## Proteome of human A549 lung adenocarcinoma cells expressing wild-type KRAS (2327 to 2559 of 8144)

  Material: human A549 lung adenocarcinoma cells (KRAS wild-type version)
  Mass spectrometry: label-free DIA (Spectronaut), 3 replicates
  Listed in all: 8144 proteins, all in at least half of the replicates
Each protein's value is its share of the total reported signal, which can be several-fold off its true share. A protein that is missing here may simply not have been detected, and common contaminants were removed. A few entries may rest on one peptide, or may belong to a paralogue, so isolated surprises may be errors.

TBC1D13 (TBC1 domain family member 13): 58 ppm; MT-ATP8 (ATP synthase F(0) complex subunit 8): 58 ppm; SMIM20 (Small integral membrane protein 20): 58 ppm; FBXO7 (F-box only protein 7): 58 ppm; UBXN4 (UBX domain-containing protein 4): 58 ppm; TMX3 (Protein disulfide-isomerase TMX3): 58 ppm; SRSF4 (Serine/arginine-rich splicing factor 4): 58 ppm; OCIAD2 (OCIA domain-containing protein 2): 58 ppm; HDDC2 (5'-deoxynucleotidase HDDC2): 58 ppm; SF3B4 (Splicing factor 3B subunit 4): 58 ppm; LEO1 (RNA polymerase-associated protein LEO1): 58 ppm; SNRPB2 (U2 small nuclear ribonucleoprotein B''): 58 ppm.
ORMDL1 (ORM1-like protein 1): 58 ppm; CHD3 (Chromodomain-helicase-DNA-binding protein 3): 58 ppm; ATP6V1G1 (V-type proton ATPase subunit G 1): 58 ppm; PPP4R2 (Serine/threonine-protein phosphatase 4 regulatory subunit 2): 58 ppm; PRRC2A (Protein PRRC2A): 57 ppm; PRIM1 (DNA primase small subunit): 57 ppm; SLC7A11 (Cystine/glutamate transporter): 57 ppm; UBE3A (Ubiquitin-protein ligase E3A): 57 ppm; SELENBP1 (Methanethiol oxidase): 57 ppm; CDH2 (Cadherin-2): 57 ppm; CHD1L (Chromodomain-helicase-DNA-binding protein 1-like): 57 ppm; SUPV3L1 (ATP-dependent RNA helicase SUPV3L1, mitochondrial): 57 ppm.
TM9SF1 (Transmembrane 9 superfamily member 1): 57 ppm; ABCC4 (ATP-binding cassette sub-family C member 4): 57 ppm; RBM42 (RNA-binding protein 42): 57 ppm; VPS4A (Vacuolar protein sorting-associated protein 4A): 57 ppm; SEC16A (Protein transport protein Sec16A): 57 ppm; GPRC5A (Retinoic acid-induced protein 3): 57 ppm; STX5 (Syntaxin-5): 57 ppm; APBB1 (Amyloid beta precursor protein binding family B member 1): 57 ppm; NRM (Nurim): 57 ppm; CNOT2 (CCR4-NOT transcription complex subunit 2): 57 ppm; FASTKD2 (FAST kinase domain-containing protein 2, mitochondrial): 57 ppm; SURF1 (Surfeit locus protein 1): 57 ppm.
GGCT (Gamma-glutamylcyclotransferase): 57 ppm; LGMN (Legumain): 57 ppm; FLOT2 (Flotillin-2): 57 ppm; GTF3C1 (General transcription factor 3C polypeptide 1): 57 ppm; SNX9 (Sorting nexin-9): 57 ppm; C8orf33 (UPF0488 protein C8orf33): 57 ppm; MYDGF (Myeloid-derived growth factor): 57 ppm; ALDH6A1 (Methylmalonate-semialdehyde/malonate-semialdehyde dehydrogenase [acylating], mitochondrial): 57 ppm; CDK5RAP3 (CDK5 regulatory subunit-associated protein 3): 57 ppm; GOLGA4 (Golgin subfamily A member 4): 57 ppm; VPS13C (Intermembrane lipid transfer protein VPS13C): 57 ppm; LLGL1 (Lethal(2) giant larvae protein homolog 1): 57 ppm.
PITPNA (Phosphatidylinositol transfer protein alpha isoform): 57 ppm; ACADSB (Short/branched chain specific acyl-CoA dehydrogenase, mitochondrial): 57 ppm; OSBPL9 (Oxysterol-binding protein-related protein 9): 57 ppm; MAPRE2 (Microtubule-associated protein RP/EB family member 2): 57 ppm; CPSF1 (Cleavage and polyadenylation specificity factor subunit 1): 56 ppm; TIMMDC1 (Complex I assembly factor TIMMDC1, mitochondrial): 56 ppm; DSP (Desmoplakin): 56 ppm; ITGA6 (Integrin alpha-6): 56 ppm; MFF (Mitochondrial fission factor): 56 ppm; AQR (RNA helicase aquarius): 56 ppm; SUMO1 (Small ubiquitin-related modifier 1): 56 ppm; TP53BP2 (Apoptosis-stimulating of p53 protein 2): 56 ppm.
SKIC3 (Superkiller complex protein 3): 56 ppm; GPN1 (GPN-loop GTPase 1): 56 ppm; YIF1B (Protein YIF1B): 56 ppm; AACS (Acetoacetyl-CoA synthetase): 56 ppm; MAP7D1 (MAP7 domain-containing protein 1): 56 ppm; UBE2E1 (Ubiquitin-conjugating enzyme E2 E1): 56 ppm; HSPA13 (Heat shock 70 kDa protein 13): 56 ppm; MRPL16 (Large ribosomal subunit protein uL16m): 56 ppm; TRMT6 (tRNA (adenine(58)-N(1))-methyltransferase non-catalytic subunit TRM6): 56 ppm; TELO2 (Telomere length regulation protein TEL2 homolog): 56 ppm; FAHD1 (Oxaloacetate tautomerase FAHD1, mitochondrial): 56 ppm; MRPL39 (Large ribosomal subunit protein mL39): 56 ppm.
PAPSS1 (Bifunctional 3'-phosphoadenosine 5'-phosphosulfate synthase 1): 56 ppm; METAP1 (Methionine aminopeptidase 1): 55 ppm; GRPEL1 (GrpE protein homolog 1, mitochondrial): 55 ppm; STRN3 (Striatin-3): 55 ppm; AKT1S1 (Proline-rich AKT1 substrate 1): 55 ppm; ALDH5A1 (Succinate-semialdehyde dehydrogenase, mitochondrial): 55 ppm; RPP40 (Ribonuclease P protein subunit p40): 55 ppm; PDCD5 (Programmed cell death protein 5): 55 ppm; BID (BH3-interacting domain death agonist): 55 ppm; CDC23 (Cell division cycle protein 23 homolog): 55 ppm; EIF4E2 (Eukaryotic translation initiation factor 4E type 2): 55 ppm; CNOT9 (CCR4-NOT transcription complex subunit 9): 55 ppm.
KNL1 (Outer kinetochore KNL1 complex subunit KNL1): 55 ppm; NOC2L (Nucleolar complex protein 2 homolog): 55 ppm; TUT7 (Terminal uridylyltransferase 7): 55 ppm; STAG2 (Cohesin subunit SA-2): 55 ppm; EEA1 (Early endosome antigen 1): 55 ppm; NAA20 (N-alpha-acetyltransferase 20): 55 ppm; SBNO1 (Protein strawberry notch homolog 1): 55 ppm; IRF3 (Interferon regulatory factor 3): 55 ppm; DYNLRB1 (Dynein light chain roadblock-type 1): 55 ppm; NUP85 (Nuclear pore complex protein Nup85): 55 ppm; SSU72 (RNA polymerase II subunit A C-terminal domain phosphatase SSU72): 55 ppm; POGZ (Pogo transposable element with ZNF domain): 55 ppm.
HMOX2 (Heme oxygenase 2): 55 ppm; NDUFAF2 (NADH dehydrogenase [ubiquinone] 1 alpha subcomplex assembly factor 2): 55 ppm; CNOT3 (CCR4-NOT transcription complex subunit 3): 55 ppm; MRPL13 (Large ribosomal subunit protein uL13m): 55 ppm; RAD21 (Double-strand-break repair protein rad21 homolog): 55 ppm; PCM1 (Pericentriolar material 1 protein): 54 ppm; RING1 (E3 ubiquitin-protein ligase RING1): 54 ppm; CCZ1B (Vacuolar fusion protein CCZ1 homolog B): 54 ppm; MARCKSL1 (MARCKS-related protein): 54 ppm; CNPY3 (Protein canopy homolog 3): 54 ppm; TOM1 (Target of Myb1 membrane trafficking protein): 54 ppm; STX4 (Syntaxin-4): 54 ppm.
SMC1A (Structural maintenance of chromosomes protein 1A): 54 ppm; COMMD2 (COMM domain-containing protein 2): 54 ppm; DPP9 (Dipeptidyl peptidase 9): 54 ppm; TAF15 (TATA-binding protein-associated factor 2N): 54 ppm; USP15 (Ubiquitin carboxyl-terminal hydrolase 15): 54 ppm; ACSL1 (Long-chain-fatty-acid--CoA ligase 1): 54 ppm; MAP2K2 (Dual specificity mitogen-activated protein kinase kinase 2): 54 ppm; AAK1 (AP2-associated protein kinase 1): 54 ppm; STK39 (STE20/SPS1-related proline-alanine-rich protein kinase): 54 ppm; S100A16 (Protein S100-A16): 54 ppm; AFAP1 (Actin filament-associated protein 1): 54 ppm; LARP7 (La-related protein 7): 54 ppm.
EXOSC4 (Exosome complex component RRP41): 54 ppm; COX7A2L (Cytochrome c oxidase subunit 7A2-like, mitochondrial): 54 ppm; GSK3B (Glycogen synthase kinase-3 beta): 54 ppm; MANF (Mesencephalic astrocyte-derived neurotrophic factor): 54 ppm; MRPS18A (Large ribosomal subunit protein mL66): 54 ppm; RFC1 (Replication factor C subunit 1): 54 ppm; LSM12 (Protein LSM12): 54 ppm; CDK5RAP1 (Mitochondrial tRNA methylthiotransferase CDK5RAP1): 54 ppm; LDLR (Low-density lipoprotein receptor): 54 ppm; CMTR1 (Cap-specific mRNA (nucleoside-2'-O-)-methyltransferase 1): 54 ppm; PVR (Poliovirus receptor): 54 ppm; PODXL (Podocalyxin): 54 ppm.
UTP20 (Small subunit processome component 20 homolog): 53 ppm; DUT (Deoxyuridine 5'-triphosphate nucleotidohydrolase, mitochondrial): 53 ppm; OGFOD1 (Prolyl 3-hydroxylase OGFOD1): 53 ppm; KANK2 (KN motif and ankyrin repeat domain-containing protein 2): 53 ppm; ERI3 (ERI1 exoribonuclease 3): 53 ppm; MGLL (Monoglyceride lipase): 53 ppm; WASL (Actin nucleation-promoting factor WASL): 53 ppm; FAM91A1 (Protein FAM91A1): 53 ppm; TUBB4A (Tubulin beta-4A chain): 53 ppm; VPS33B (Vacuolar protein sorting-associated protein 33B): 53 ppm; RFC3 (Replication factor C subunit 3): 53 ppm; LNPK (Endoplasmic reticulum junction formation protein lunapark): 53 ppm.
BAG5 (BAG family molecular chaperone regulator 5): 53 ppm; RAB22A (Ras-related protein Rab-22A): 53 ppm; TBL2 (Transducin beta-like protein 2): 53 ppm; ASPSCR1 (Tether containing UBX domain for GLUT4): 53 ppm; CREBBP (CREB-binding protein): 53 ppm; METTL1 (tRNA (guanine-N(7)-)-methyltransferase): 52 ppm; COQ8B (Atypical kinase COQ8B, mitochondrial): 52 ppm; TCP11L1 (T-complex protein 11-like protein 1): 52 ppm; CSTF3 (Cleavage stimulation factor subunit 3): 52 ppm; TIMM17B (Mitochondrial import inner membrane translocase subunit Tim17-B): 52 ppm; MTERF3 (Transcription termination factor 3, mitochondrial): 52 ppm; NT5C3A (Cytosolic 5'-nucleotidase 3A): 52 ppm.
SERPINE1 (Plasminogen activator inhibitor 1): 52 ppm; SAMHD1 (Deoxynucleoside triphosphate triphosphohydrolase SAMHD1): 52 ppm; ZWILCH (Protein zwilch homolog): 52 ppm; UBE2H (Ubiquitin-conjugating enzyme E2 H): 52 ppm; PTCD3 (Small ribosomal subunit protein mS39): 52 ppm; MRPL58 (Large ribosomal subunit protein mL62): 52 ppm; COMMD4 (COMM domain-containing protein 4): 52 ppm; NAA10 (N-alpha-acetyltransferase 10): 52 ppm; NDUFA5 (NADH dehydrogenase [ubiquinone] 1 alpha subcomplex subunit 5): 52 ppm; RPA2 (Replication protein A 32 kDa subunit): 52 ppm; DCK (Deoxycytidine kinase): 52 ppm; LAMA5 (Laminin subunit alpha-5): 52 ppm.
CYB5R1 (NADH-cytochrome b5 reductase 1): 52 ppm; NEK7 (Serine/threonine-protein kinase Nek7): 52 ppm; CAND2 (Cullin-associated NEDD8-dissociated protein 2): 52 ppm; CTPS2 (CTP synthase 2): 52 ppm; UEVLD (Ubiquitin-conjugating enzyme E2 variant 3): 52 ppm; FAH (Fumarylacetoacetase): 52 ppm; GLDC (Glycine dehydrogenase (decarboxylating), mitochondrial): 52 ppm; KLC2 (Kinesin light chain 2): 52 ppm; WDR70 (WD repeat-containing protein 70): 52 ppm; DPY19L1 (Protein C-mannosyl-transferase DPY19L1): 52 ppm; DDX55 (ATP-dependent RNA helicase DDX55): 52 ppm; MBNL1 (Muscleblind-like protein 1): 52 ppm.
PRKAG1 (5'-AMP-activated protein kinase subunit gamma-1): 52 ppm; SLC1A4 (Neutral amino acid transporter A): 52 ppm; AAR2 (Protein AAR2 homolog): 52 ppm; VPS16 (Vacuolar protein sorting-associated protein 16 homolog): 52 ppm; EXOSC7 (Exosome complex component RRP42): 52 ppm; ATG4B (Cysteine protease ATG4B): 51 ppm; CLASP2 (CLIP-associating protein 2): 51 ppm; TARS2 (Threonine--tRNA ligase, mitochondrial): 51 ppm; GTF3C2 (General transcription factor 3C polypeptide 2): 51 ppm; NUBP1 (Cytosolic Fe-S cluster assembly factor NUBP1): 51 ppm; TOR1A (Torsin-1A): 51 ppm; STX12 (Syntaxin-12): 51 ppm.
SLC27A4 (Long-chain fatty acid transport protein 4): 51 ppm; CFAP74 (Cilia- and flagella-associated protein 74): 51 ppm; NCDN (Neurochondrin): 51 ppm; DNAJC3 (DnaJ homolog subfamily C member 3): 51 ppm; CLIP2 (CAP-Gly domain-containing linker protein 2): 51 ppm; PYCR3 (Pyrroline-5-carboxylate reductase 3): 51 ppm; WDR82 (WD repeat-containing protein 82): 51 ppm; RRS1 (Ribosome biogenesis regulatory protein homolog): 51 ppm; CHMP3 (Charged multivesicular body protein 3): 51 ppm; EPN1 (Epsin-1): 51 ppm; ANKLE2 (Ankyrin repeat and LEM domain-containing protein 2): 51 ppm; NUP58 (Nucleoporin p58/p45): 51 ppm.
DNPH1 (5-hydroxymethyl-dUMP N-hydrolase): 51 ppm; NGLY1 (Peptide-N(4)-(N-acetyl-beta-glucosaminyl)asparagine amidase): 51 ppm; UBA5 (Ubiquitin-like modifier-activating enzyme 5): 51 ppm; SAP30BP (SAP30-binding protein): 51 ppm; TBC1D9B (TBC1 domain family member 9B): 51 ppm; UGGT2 (UDP-glucose:glycoprotein glucosyltransferase 2): 51 ppm; SNX3 (Sorting nexin-3): 51 ppm; TOMM20 (Mitochondrial import receptor subunit TOM20 homolog): 51 ppm; DHX37 (Probable ATP-dependent RNA helicase DHX37): 51 ppm; MRPL24 (Large ribosomal subunit protein uL24m): 51 ppm; MIPEP (Mitochondrial intermediate peptidase): 51 ppm; IFI35 (Interferon-induced 35 kDa protein): 51 ppm.
NBEAL2 (Neurobeachin-like protein 2): 51 ppm; NUMB (Protein numb homolog): 51 ppm; FPGT (Fucose-1-phosphate guanylyltransferase): 51 ppm; IDH3G (Isocitrate dehydrogenase [NAD] subunit gamma, mitochondrial): 51 ppm; RNMT (mRNA cap guanine-N(7) methyltransferase): 51 ppm; SPART (Spartin): 50 ppm; CLASP1 (CLIP-associating protein 1): 50 ppm; STEAP3 (Metalloreductase STEAP3): 50 ppm; COMMD9 (COMM domain-containing protein 9): 50 ppm; FKBP8 (Peptidyl-prolyl cis-trans isomerase FKBP8): 50 ppm; CTBP1 (C-terminal-binding protein 1): 50 ppm; USP4 (Ubiquitin carboxyl-terminal hydrolase 4): 50 ppm.
PLSCR1 (Phospholipid scramblase 1): 50 ppm; MFGE8 (Lactadherin): 50 ppm; HINT2 (Adenosine 5'-monophosphoramidase HINT2): 50 ppm; EHHADH (Peroxisomal bifunctional enzyme): 50 ppm; CAV2 (Caveolin-2): 50 ppm.